## Neurospora crassa cys-18 – Adenosylhomocysteinase

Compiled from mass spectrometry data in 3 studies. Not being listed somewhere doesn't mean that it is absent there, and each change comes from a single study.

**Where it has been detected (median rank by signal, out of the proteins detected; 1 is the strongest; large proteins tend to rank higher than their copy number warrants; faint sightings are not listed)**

• mycelium  #42 of 3600 (1 study)
• cultured cells  #49 of 3200 (2 studies)
• conidia  #190 of 3600 (1 study)